## TCDM_07985 – Pitrilysin-like metalloprotease, Trypanosoma cruzi

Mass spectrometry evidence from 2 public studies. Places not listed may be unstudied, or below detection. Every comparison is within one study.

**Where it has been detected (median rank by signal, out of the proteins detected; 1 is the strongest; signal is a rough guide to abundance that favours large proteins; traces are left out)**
cultured cells — rank 540 of 3500 (2 studies, 360 to 730)

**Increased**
cell-derived trypomastigotes vs epimastigotes [Trypanosoma cruzi Sylvio X10 cell culture-derived trypomastigotes from infected H9-C2 cardiomyocyte cultures vs Trypanosoma cruzi Sylvio X10 epimastigotes from axenic culture]: 9.9-fold (n=4)

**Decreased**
amastigotes vs epimastigotes [Trypanosoma cruzi Sylvio X10 amastigotes purified from infected H9-C2 cardiomyocyte cultures vs Trypanosoma cruzi Sylvio X10 epimastigotes from axenic culture]: 1.8-fold (n=4)